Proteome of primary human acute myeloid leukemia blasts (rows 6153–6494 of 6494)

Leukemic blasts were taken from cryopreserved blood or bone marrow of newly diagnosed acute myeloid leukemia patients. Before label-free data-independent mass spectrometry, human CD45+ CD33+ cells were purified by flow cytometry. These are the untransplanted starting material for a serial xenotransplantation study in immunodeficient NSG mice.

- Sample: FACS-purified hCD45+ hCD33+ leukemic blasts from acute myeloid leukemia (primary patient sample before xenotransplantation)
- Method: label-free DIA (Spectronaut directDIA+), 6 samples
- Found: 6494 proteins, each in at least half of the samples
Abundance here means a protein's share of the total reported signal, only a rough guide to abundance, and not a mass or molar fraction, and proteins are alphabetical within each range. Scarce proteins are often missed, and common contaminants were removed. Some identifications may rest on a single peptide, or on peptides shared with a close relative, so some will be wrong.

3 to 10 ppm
{"gene": "ABCA7", "name": "Phospholipid-transporting ATPase ABCA7"}
{"gene": "ACTB", "name": "Actin, cytoplasmic 1"}
{"gene": "ANP32E", "name": "Acidic leucine-rich nuclear phosphoprotein 32 family member E"}
{"gene": "AP1S3", "name": "AP-1 complex subunit sigma-3"}
{"gene": "APLF", "name": "Aprataxin and PNK-like factor"}
{"gene": "ARPC5L", "name": "Actin-related protein 2/3 complex subunit 5-like protein"}
{"gene": "DENND2D", "name": "DENN domain-containing protein 2D"}
{"gene": "EAPP", "name": "E2F-associated phosphoprotein"}
{"gene": "GPNMB", "name": "Transmembrane glycoprotein NMB"}
{"gene": "GTF2E1", "name": "General transcription factor IIE subunit 1"}
{"gene": "HAVCR2", "name": "Hepatitis A virus cellular receptor 2"}
{"gene": "HGFAC", "name": "Hepatocyte growth factor activator serine protease"}
{"gene": "ITGA6", "name": "Integrin alpha-6"}
{"gene": "KCTD9", "name": "BTB/POZ domain-containing protein KCTD9"}
{"gene": "KIF4A", "name": "Chromosome-associated kinesin KIF4A"}
{"gene": "LLGL1", "name": "Lethal(2) giant larvae protein homolog 1"}
{"gene": "LPIN2", "name": "Phosphatidate phosphatase LPIN2"}
{"gene": "LYL1", "name": "Protein lyl-1"}
{"gene": "MYEF2", "name": "Myelin expression factor 2"}
{"gene": "NSUN3", "name": "tRNA (cytosine(34)-C(5))-methyltransferase, mitochondrial"}
{"gene": "Ptp4a2", "name": "Protein tyrosine phosphatase type IVA 2"}
{"gene": "Ptpro", "name": "Receptor-type tyrosine-protein phosphatase O"}
{"gene": "RBM25", "name": "RNA-binding protein 25"}
{"gene": "RICTOR", "name": "Rapamycin-insensitive companion of mTOR"}
{"gene": "SIRT1", "name": "NAD-dependent protein deacetylase sirtuin-1"}
{"gene": "SLC25A32", "name": "Solute carrier family 25 member 32"}
{"gene": "SMIM7", "name": "Small integral membrane protein 7"}
{"gene": "SPPL2B", "name": "Signal peptide peptidase-like 2B"}
{"gene": "TAF5", "name": "Transcription initiation factor TFIID subunit 5"}
{"gene": "TFPT", "name": "TCF3 fusion partner"}
{"gene": "THOC7", "name": "THO complex subunit 7"}
{"gene": "TMEM176B", "name": "Transmembrane protein 176B"}
{"gene": "TNIP2", "name": "TNFAIP3-interacting protein 2"}
{"gene": "UBE2J1", "name": "Ubiquitin-conjugating enzyme E2 J1"}
{"gene": "ZBED4", "name": "Zinc finger BED domain-containing protein 4"}
{"gene": "ZDHHC18", "name": "Palmitoyltransferase ZDHHC18"}
{"gene": "ZDHHC5", "name": "Palmitoyltransferase ZDHHC5"}
{"gene": "ZKSCAN4", "name": "Zinc finger protein with KRAB and SCAN domains 4"}
{"gene": "ZNF146", "name": "Zinc finger protein OZF"}
{"gene": "ZNF672", "name": "Zinc finger protein 672"}

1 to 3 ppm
{"gene": "ADGRG3", "description": "Adhesion G protein-coupled receptor G3"}
{"gene": "AFG1L", "description": "AFG1-like ATPase"}
{"gene": "AKT2", "description": "RAC-beta serine/threonine-protein kinase"}
{"gene": "ALPK1", "description": "Alpha-protein kinase 1"}
{"gene": "APOBEC3D", "description": "DNA dC->dU-editing enzyme APOBEC-3D"}
{"gene": "ARF1", "description": "ADP-ribosylation factor 1"}
{"gene": "ARL6IP1", "description": "ADP-ribosylation factor-like protein 6-interacting protein 1"}
{"gene": "ARNT", "description": "Aryl hydrocarbon receptor nuclear translocator"}
{"gene": "ARPP19", "description": "cAMP-regulated phosphoprotein 19"}
{"gene": "ATF1", "description": "Cyclic AMP-dependent transcription factor ATF-1"}
{"gene": "ATP11A", "description": "Phospholipid-transporting ATPase IH"}
{"gene": "ATP5IF1", "description": "ATPase inhibitor, mitochondrial"}
{"gene": "ATP6V1G1", "description": "V-type proton ATPase subunit G 1"}
{"gene": "BBS1", "description": "BBSome complex member BBS1"}
{"gene": "BCLAF3", "description": "BCLAF1 and THRAP3 family member 3"}
{"gene": "BECN1", "description": "Beclin-1"}
{"gene": "C3AR1", "description": "C3a anaphylatoxin chemotactic receptor"}
{"gene": "CABLES1", "description": "CDK5 and ABL1 enzyme substrate 1"}
{"gene": "CAPN15", "description": "Calpain-15"}
{"gene": "CARD11", "description": "Caspase recruitment domain-containing protein 11"}
{"gene": "Cav1", "description": "Caveolin-1"}
{"gene": "CCDC186", "description": "Coiled-coil domain-containing protein 186"}
{"gene": "CCDC43", "description": "Coiled-coil domain-containing protein 43"}
{"gene": "Ccdc90b", "description": "Coiled-coil domain-containing protein 90B, mitochondrial"}
{"gene": "CCND3", "description": "G1/S-specific cyclin-D3"}
{"gene": "CD200", "description": "OX-2 membrane glycoprotein"}
{"gene": "CDK19", "description": "Cyclin-dependent kinase 19"}
{"gene": "CEP41", "description": "Centrosomal protein of 41 kDa"}
{"gene": "CEP55", "description": "Centrosomal protein of 55 kDa"}
{"gene": "CHD7", "description": "Chromodomain-helicase-DNA-binding protein 7"}
{"gene": "CLASP1", "description": "CLIP-associating protein 1"}
{"gene": "CNTROB", "description": "Centrobin"}
{"gene": "COQ10B", "description": "Coenzyme Q-binding protein COQ10 homolog B, mitochondrial"}
{"gene": "CPT1B", "description": "Carnitine O-palmitoyltransferase 1, muscle isoform"}
{"gene": "CTC1", "description": "CST complex subunit CTC1"}
{"gene": "CTH", "description": "Cystathionine gamma-lyase"}
{"gene": "CWC25", "description": "Pre-mRNA-splicing factor CWC25 homolog"}
{"gene": "DBN1", "description": "Drebrin"}
{"gene": "DCAF5", "description": "DDB1- and CUL4-associated factor 5"}
{"gene": "DCTN5", "description": "Dynactin subunit 5"}
{"gene": "DDX41", "description": "Probable ATP-dependent RNA helicase DDX41"}
{"gene": "DENND1B", "description": "DENN domain-containing protein 1B"}
{"gene": "DNTT", "description": "DNA nucleotidylexotransferase"}
{"gene": "DPH7", "description": "Diphthine methyltransferase"}
{"gene": "DSC2", "description": "Desmocollin-2"}
{"gene": "DST", "description": "Dystonin"}
{"gene": "DVL2", "description": "Segment polarity protein dishevelled homolog DVL-2"}
{"gene": "E2F4", "description": "Transcription factor E2F4"}
{"gene": "EGLN1", "description": "Egl nine homolog 1"}
{"gene": "EIPR1", "description": "EARP and GARP complex-interacting protein 1"}
{"gene": "EP300", "description": "Histone acetyltransferase p300"}
{"gene": "EPS8", "description": "Epidermal growth factor receptor kinase substrate 8"}
{"gene": "ERCC6", "description": "DNA excision repair protein ERCC-6"}
{"gene": "ESS2", "description": "Splicing factor ESS-2 homolog"}
{"gene": "EVI5L", "description": "EVI5-like protein"}
{"gene": "EYA3", "description": "Protein phosphatase EYA3"}
{"gene": "FADS1", "description": "Acyl-CoA (8-3)-desaturase"}
{"gene": "FAM120C", "description": "Constitutive coactivator of PPAR-gamma-like protein 2"}
{"gene": "FAM241A", "description": "Uncharacterized protein FAM241A"}
{"gene": "FAM76A", "description": "Protein FAM76A"}
{"gene": "FANCA", "description": "Fanconi anemia group A protein"}
{"gene": "FCHSD2", "description": "F-BAR and double SH3 domains protein 2"}
{"gene": "FKBPL", "description": "FK506-binding protein-like"}
{"gene": "FOSL2", "description": "Fos-related antigen 2"}
{"gene": "FOXJ3", "description": "Forkhead box protein J3"}
{"gene": "FZR1", "description": "Fizzy-related protein homolog"}
{"gene": "GATA2", "description": "Endothelial transcription factor GATA-2"}
{"gene": "GEN1", "description": "Flap endonuclease GEN homolog 1"}
{"gene": "GIMAP2", "description": "GTPase IMAP family member 2"}
{"gene": "GLT8D1", "description": "Glycosyltransferase 8 domain-containing protein 1"}
{"gene": "GNA12", "description": "Guanine nucleotide-binding protein subunit alpha-12"}
{"gene": "GNPTAB", "description": "N-acetylglucosamine-1-phosphotransferase subunits alpha/beta"}
{"gene": "GPA33", "description": "Cell surface A33 antigen"}
{"gene": "GPHN", "description": "Gephyrin"}
{"gene": "GUK1", "description": "Guanylate kinase"}
{"gene": "HAL", "description": "Histidine ammonia-lyase"}
{"gene": "HASPIN", "description": "Serine/threonine-protein kinase haspin"}
{"gene": "HAUS8", "description": "HAUS augmin-like complex subunit 8"}
{"gene": "HCCS", "description": "Holocytochrome c-type synthase"}
{"gene": "HDAC10", "description": "Polyamine deacetylase HDAC10"}
{"gene": "HDGFL3", "description": "Hepatoma-derived growth factor-related protein 3"}
{"gene": "HMG20B", "description": "SWI/SNF-related matrix-associated actin-dependent regulator of chromatin subfamily E member 1-related"}
{"gene": "IFT88", "description": "Intraflagellar transport protein 88 homolog"}
{"gene": "IK", "description": "Protein Red"}
{"gene": "Ing4", "description": "Inhibitor of growth protein 4"}
{"gene": "INPP5F", "description": "Phosphatidylinositide phosphatase SAC2"}
{"gene": "INSR", "description": "Insulin receptor"}
{"gene": "IQGAP3", "description": "Ras GTPase-activating-like protein IQGAP3"}
{"gene": "ITGA9", "description": "Integrin alpha-9"}
{"gene": "ITGB3BP", "description": "Centromere protein R"}
{"gene": "IVNS1ABP", "description": "Influenza virus NS1A-binding protein"}
{"gene": "JUP", "description": "Junction plakoglobin"}
{"gene": "KANSL3", "description": "KAT8 regulatory NSL complex subunit 3"}
{"gene": "KAT6A", "description": "Histone acetyltransferase KAT6A"}
{"gene": "KAT6B", "description": "Histone acetyltransferase KAT6B"}
{"gene": "LARP4", "description": "La-related protein 4"}
{"gene": "LILRB1", "description": "Leukocyte immunoglobulin-like receptor subfamily B member 1"}
{"gene": "LILRB3", "description": "Leukocyte immunoglobulin-like receptor subfamily B member 3"}
{"gene": "LSM7", "description": "U6 snRNA-associated Sm-like protein LSm7"}
{"gene": "LTBP1", "description": "Latent-transforming growth factor beta-binding protein 1"}
{"gene": "MAGED1", "description": "Melanoma-associated antigen D1"}
{"gene": "MAK16", "description": "Protein MAK16 homolog"}
{"gene": "MAP2K7", "description": "Dual specificity mitogen-activated protein kinase kinase 7"}
{"gene": "MAPK12", "description": "Mitogen-activated protein kinase 12"}
{"gene": "MAST3", "description": "Microtubule-associated serine/threonine-protein kinase 3"}
{"gene": "MEF2D", "description": "Myocyte-specific enhancer factor 2D"}
{"gene": "Mex3d/Mex3b", "description": "RNA-binding protein MEX3D"}
{"gene": "MLLT10", "description": "Protein AF-10"}
{"gene": "MLX", "description": "Max-like protein X"}
{"gene": "MORF4L2", "description": "Mortality factor 4-like protein 2"}
{"gene": "MPHOSPH6", "description": "M-phase phosphoprotein 6"}
{"gene": "MRTFB", "description": "Myocardin-related transcription factor B"}
{"gene": "Mta3", "description": "Metastasis-associated protein MTA3"}
{"gene": "MYL12A", "description": "Myosin regulatory light chain 12A"}
{"gene": "MYO1E", "description": "Unconventional myosin-Ie"}
{"gene": "N4BP2L2", "description": "NEDD4-binding protein 2-like 2"}
{"gene": "NAF1", "description": "H/ACA ribonucleoprotein complex non-core subunit NAF1"}
{"gene": "NARF", "description": "Nuclear prelamin A recognition factor"}
{"gene": "NCOA2", "description": "Nuclear receptor coactivator 2"}
{"gene": "NFKBIB", "description": "NF-kappa-B inhibitor beta"}
{"gene": "NPAT", "description": "Protein NPAT"}
{"gene": "NUDT14", "description": "Uridine diphosphate glucose pyrophosphatase NUDT14"}
{"gene": "ORAI1", "description": "Calcium release-activated calcium channel protein 1"}
{"gene": "OSGEPL1", "description": "tRNA N6-adenosine threonylcarbamoyltransferase, mitochondrial"}
{"gene": "PA2G4", "description": "Proliferation-associated protein 2G4"}
{"gene": "PAQR7", "description": "Membrane progestin receptor alpha"}
{"gene": "PATZ1", "description": "POZ-, AT hook-, and zinc finger-containing protein 1"}
{"gene": "PC", "description": "Pyruvate carboxylase, mitochondrial"}
{"gene": "PDAP1", "description": "28 kDa heat- and acid-stable phosphoprotein"}
{"gene": "PEX13", "description": "Peroxisomal membrane protein PEX13"}
{"gene": "PHF12", "description": "PHD finger protein 12"}
{"gene": "PLCB1", "description": "1-phosphatidylinositol 4,5-bisphosphate phosphodiesterase beta-1"}
{"gene": "PLEKHF1", "description": "Pleckstrin homology domain-containing family F member 1"}
{"gene": "PLIN2", "description": "Perilipin-2"}
{"gene": "PLXND1", "description": "Plexin-D1"}
{"gene": "PPIE", "description": "Peptidyl-prolyl cis-trans isomerase E"}
{"gene": "PPIG", "description": "Peptidyl-prolyl cis-trans isomerase G"}
{"gene": "PPP1R12B", "description": "Protein phosphatase 1 regulatory subunit 12B"}
{"gene": "PPP2R5A", "description": "Serine/threonine-protein phosphatase 2A 56 kDa regulatory subunit alpha isoform"}
{"gene": "PPP2R5C", "description": "Serine/threonine-protein phosphatase 2A 56 kDa regulatory subunit gamma isoform"}
{"gene": "PRKAA1", "description": "5'-AMP-activated protein kinase catalytic subunit alpha-1"}
{"gene": "PRPF18", "description": "Pre-mRNA-splicing factor 18"}
{"gene": "PRTFDC1", "description": "Phosphoribosyltransferase domain-containing protein 1"}
{"gene": "PSEN2", "description": "Presenilin-2"}
{"gene": "PSMD10", "description": "26S proteasome non-ATPase regulatory subunit 10"}
{"gene": "RAB12", "description": "Ras-related protein Rab-12"}
{"gene": "RAD51D", "description": "DNA repair protein RAD51 homolog 4"}
{"gene": "RAPGEF2", "description": "Rap guanine nucleotide exchange factor 2"}
{"gene": "REPS2", "description": "RalBP1-associated Eps domain-containing protein 2"}
{"gene": "RER1", "description": "Protein RER1"}
{"gene": "RET", "description": "Proto-oncogene tyrosine-protein kinase receptor Ret"}
{"gene": "RNF14", "description": "E3 ubiquitin-protein ligase RNF14"}
{"gene": "RNF146", "description": "E3 ubiquitin-protein ligase RNF146"}
{"gene": "RNF168", "description": "E3 ubiquitin-protein ligase RNF168"}
{"gene": "RP9", "description": "Retinitis pigmentosa 9 protein"}
{"gene": "RXRB", "description": "Retinoic acid receptor RXR-beta"}
{"gene": "S100A10", "description": "Protein S100-A10"}
{"gene": "S100A12", "description": "Protein S100-A12"}
{"gene": "SAMD4B", "description": "Protein Smaug homolog 2"}
{"gene": "SCLT1", "description": "Sodium channel and clathrin linker 1"}
{"gene": "SCMH1", "description": "Polycomb protein SCMH1"}
{"gene": "SECISBP2", "description": "Selenocysteine insertion sequence-binding protein 2"}
{"gene": "SELL", "description": "L-selectin"}
{"gene": "SH2B2", "description": "SH2B adapter protein 2"}
{"gene": "SLC12A6", "description": "Solute carrier family 12 member 6"}
{"gene": "SLC25A36", "description": "Solute carrier family 25 member 36"}
{"gene": "SLC36A1", "description": "Proton-coupled amino acid transporter 1"}
{"gene": "SLC38A9", "description": "Neutral amino acid transporter 9"}
{"gene": "SLC39A6", "description": "Zinc transporter ZIP6"}
{"gene": "SLC4A7", "description": "Sodium bicarbonate cotransporter 3"}
{"gene": "SLC7A6OS", "description": "Probable RNA polymerase II nuclear localization protein SLC7A6OS"}
{"gene": "SLX4IP", "description": "Protein SLX4IP"}
{"gene": "SMYD2", "description": "N-lysine methyltransferase SMYD2"}
{"gene": "SNTB2", "description": "Beta-2-syntrophin"}
{"gene": "SOS2", "description": "Son of sevenless homolog 2"}
{"gene": "SPAG1", "description": "Sperm-associated antigen 1"}
{"gene": "SPATS2", "description": "Spermatogenesis-associated serine-rich protein 2"}
{"gene": "SRR", "description": "Serine racemase"}
{"gene": "SSH2", "description": "Protein phosphatase Slingshot homolog 2"}
{"gene": "STEEP1", "description": "STING ER exit protein"}
{"gene": "SUOX", "description": "Sulfite oxidase, mitochondrial"}
{"gene": "SUPT7L", "description": "STAGA complex 65 subunit gamma"}
{"gene": "TAF9", "description": "Transcription initiation factor TFIID subunit 9"}
{"gene": "TCF4", "description": "Transcription factor 4"}
{"gene": "TESPA1", "description": "Protein TESPA1"}
{"gene": "THAP4", "description": "Peroxynitrite isomerase THAP4"}
{"gene": "TIMM23/TIMM23B", "description": "Mitochondrial import inner membrane translocase subunit Tim23"}
{"gene": "TJP2", "description": "Tight junction protein 2"}
{"gene": "TMEM164", "description": "Transmembrane protein 164"}
{"gene": "TNFAIP3", "description": "Tumor necrosis factor alpha-induced protein 3"}
{"gene": "TPRN", "description": "Taperin"}
{"gene": "TREM1", "description": "Triggering receptor expressed on myeloid cells 1"}
{"gene": "TRIM32", "description": "E3 ubiquitin-protein ligase TRIM32"}
{"gene": "TRIM47", "description": "E3 ubiquitin-protein ligase TRIM47"}
{"gene": "TRMT13", "description": "tRNA:m(4)X modification enzyme TRM13 homolog"}
{"gene": "TTC7A", "description": "Tetratricopeptide repeat protein 7A"}
{"gene": "TXLNG", "description": "Gamma-taxilin"}
{"gene": "UNCX", "description": "Homeobox protein unc-4 homolog"}
{"gene": "UPF3A", "description": "Regulator of nonsense transcripts 3A"}
{"gene": "USF2", "description": "Upstream stimulatory factor 2"}
{"gene": "USP22", "description": "Ubiquitin carboxyl-terminal hydrolase 22"}
{"gene": "UTP23", "description": "rRNA-processing protein UTP23 homolog"}
{"gene": "VSIG4", "description": "V-set and immunoglobulin domain-containing protein 4"}
{"gene": "WDR48", "description": "WD repeat-containing protein 48"}
{"gene": "WT1", "description": "Wilms tumor protein"}
{"gene": "WTAP", "description": "Pre-mRNA-splicing regulator WTAP"}
{"gene": "XRCC3", "description": "DNA repair protein XRCC3"}
{"gene": "YBEY", "description": "Endoribonuclease YbeY"}
{"gene": "YY1AP1", "description": "YY1-associated protein 1"}
{"gene": "ZBTB16", "description": "Zinc finger and BTB domain-containing protein 16"}
{"gene": "ZBTB17", "description": "Zinc finger and BTB domain-containing protein 17"}
{"gene": "ZC3H4", "description": "Zinc finger CCCH domain-containing protein 4"}
{"gene": "ZFP36", "description": "mRNA decay activator protein ZFP36"}
{"gene": "ZFP62", "description": "Zinc finger protein 62 homolog"}
{"gene": "ZFP64", "description": "Zinc finger protein 64"}
{"gene": "ZFX", "description": "Zinc finger X-chromosomal protein"}
{"gene": "ZFYVE1", "description": "Zinc finger FYVE domain-containing protein 1"}
{"gene": "ZNF618", "description": "Zinc finger protein 618"}
{"gene": "ZNF813", "description": "Zinc finger protein 813"}
{"gene": "ZNF93", "description": "Zinc finger protein 93"}
{"gene": "ZRANB3", "description": "DNA annealing helicase and endonuclease ZRANB3"}

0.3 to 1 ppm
{"gene": "ANGEL2", "protein name": "Protein angel homolog 2"}
{"gene": "ASB6", "protein name": "Ankyrin repeat and SOCS box protein 6"}
{"gene": "BMI1", "protein name": "Polycomb complex protein BMI-1"}
{"gene": "BTBD9", "protein name": "BTB/POZ domain-containing protein 9"}
{"gene": "CASC3", "protein name": "Protein CASC3"}
{"gene": "CHAD", "protein name": "Chondroadherin"}
{"gene": "CHFR", "protein name": "E3 ubiquitin-protein ligase CHFR"}
{"gene": "CNOT7", "protein name": "CCR4-NOT transcription complex subunit 7"}
{"gene": "CYP2S1", "protein name": "Cytochrome P450 2S1"}
{"gene": "CYP4V2", "protein name": "Cytochrome P450 4V2"}
{"gene": "DEFA1", "protein name": "Neutrophil defensin 1"}
{"gene": "DNM3", "protein name": "Dynamin-3"}
{"gene": "EME1", "protein name": "Structure-specific endonuclease subunit EME1"}
{"gene": "ERCC6L", "protein name": "DNA excision repair protein ERCC-6-like"}
{"gene": "FAM133B", "protein name": "Protein FAM133B"}
{"gene": "FBXO28", "protein name": "F-box only protein 28"}
{"gene": "FSD1L", "protein name": "FSD1-like protein"}
{"gene": "GINS3", "protein name": "DNA replication complex GINS protein PSF3"}
{"gene": "HACE1", "protein name": "E3 ubiquitin-protein ligase HACE1"}
{"gene": "HHEX", "protein name": "Hematopoietically-expressed homeobox protein HHEX"}
{"gene": "HLA-F", "protein name": "HLA class I histocompatibility antigen, alpha chain F"}
{"gene": "Ing2", "protein name": "Inhibitor of growth protein 2"}
{"gene": "ING3", "protein name": "Inhibitor of growth protein 3"}
{"gene": "KANK1", "protein name": "KN motif and ankyrin repeat domain-containing protein 1"}
{"gene": "KIF20B", "protein name": "Kinesin-like protein KIF20B"}
{"gene": "KMT2E", "protein name": "Inactive histone-lysine N-methyltransferase 2E"}
{"gene": "LEO1", "protein name": "RNA polymerase-associated protein LEO1"}
{"gene": "LMO7", "protein name": "LIM domain only protein 7"}
{"gene": "LUC7L", "protein name": "Putative RNA-binding protein Luc7-like 1"}
{"gene": "Macir", "protein name": "Macrophage immunometabolism regulator"}
{"gene": "MARCKSL1", "protein name": "MARCKS-related protein"}
{"gene": "MAST4", "protein name": "Microtubule-associated serine/threonine-protein kinase 4"}
{"gene": "MSANTD7", "protein name": "Myb/SANT-like DNA-binding domain-containing protein 7"}
{"gene": "MST1R", "protein name": "Macrophage-stimulating protein receptor"}
{"gene": "MUTYH", "protein name": "Adenine DNA glycosylase"}
{"gene": "MYH2", "protein name": "Myosin-2"}
{"gene": "MYO19", "protein name": "Unconventional myosin-XIX"}
{"gene": "MYO1B", "protein name": "Unconventional myosin-Ib"}
{"gene": "NF1", "protein name": "Neurofibromin"}
{"gene": "NOMO1", "protein name": "BOS complex subunit NOMO1"}
{"gene": "OFD1", "protein name": "Centriole and centriolar satellite protein OFD1"}
{"gene": "PHF11", "protein name": "PHD finger protein 11"}
{"gene": "PIP5K1A", "protein name": "Phosphatidylinositol 4-phosphate 5-kinase type-1 alpha"}
{"gene": "PLXDC2", "protein name": "Plexin domain-containing protein 2"}
{"gene": "PPFIBP2", "protein name": "Liprin-beta-2"}
{"gene": "PPP1R11", "protein name": "E3 ubiquitin-protein ligase PPP1R11"}
{"gene": "PRKCE", "protein name": "Protein kinase C epsilon type"}
{"gene": "PRPF38A", "protein name": "Pre-mRNA-splicing factor 38A"}
{"gene": "RAB38", "protein name": "Ras-related protein Rab-38"}
{"gene": "RNF220", "protein name": "E3 ubiquitin-protein ligase RNF220"}
{"gene": "RXRA", "protein name": "Retinoic acid receptor RXR-alpha"}
{"gene": "SCARF1", "protein name": "Scavenger receptor class F member 1"}
{"gene": "SLC2A13", "protein name": "Proton myo-inositol cotransporter"}
{"gene": "SLC35A3", "protein name": "UDP-N-acetylglucosamine transporter"}
{"gene": "SLC35F6", "protein name": "Solute carrier family 35 member F6"}
{"gene": "SLC8A1", "protein name": "Sodium/calcium exchanger 1"}
{"gene": "SREK1", "protein name": "Splicing regulatory glutamine/lysine-rich protein 1"}
{"gene": "SRSF7", "protein name": "Serine/arginine-rich splicing factor 7"}
{"gene": "TRAPPC2L", "protein name": "Trafficking protein particle complex subunit 2-like protein"}
{"gene": "TRDMT1", "protein name": "tRNA (cytosine(38)-C(5))-methyltransferase"}
{"gene": "TRPM7", "protein name": "Transient receptor potential cation channel subfamily M member 7"}
{"gene": "USP30", "protein name": "Ubiquitin carboxyl-terminal hydrolase 30"}
{"gene": "WWP2", "protein name": "NEDD4-like E3 ubiquitin-protein ligase WWP2"}
{"gene": "ZBTB9", "protein name": "Zinc finger and BTB domain-containing protein 9"}
{"gene": "ZNF3", "protein name": "Zinc finger protein 3"}
{"gene": "ZNF385A", "protein name": "Zinc finger protein 385A"}
{"gene": "ZNF814/ZNF552", "protein name": "Zinc finger protein 814"}

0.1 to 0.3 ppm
{"gene name": "CRABP1", "protein": "Cellular retinoic acid-binding protein 1"}
{"gene name": "Kifap3", "protein": "Kinesin-associated protein 3"}
{"gene name": "PAF1", "protein": "RNA polymerase II-associated factor 1 homolog"}
{"gene name": "PRDM10", "protein": "PR domain zinc finger protein 10"}
{"gene name": "RNF138", "protein": "E3 ubiquitin-protein ligase RNF138"}
{"gene name": "TASP1", "protein": "Threonine aspartase 1"}

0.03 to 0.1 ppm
{"gene name": "ATRN", "protein name": "Attractin"}
{"gene name": "CDK2", "protein name": "Cyclin-dependent kinase 2"}
{"gene name": "ENAH", "protein name": "Protein enabled homolog"}
{"gene name": "PEAK1", "protein name": "Inactive tyrosine-protein kinase PEAK1"}
{"gene name": "S100B", "protein name": "Protein S100-B"}

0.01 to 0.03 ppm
{"gene": "CDK9", "description": "Cyclin-dependent kinase 9"}

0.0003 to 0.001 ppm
{"gene": "UBE2D1", "protein name": "Ubiquitin-conjugating enzyme E2 D1"}

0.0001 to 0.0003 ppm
{"gene": "OBSL1", "description": "Obscurin-like protein 1"}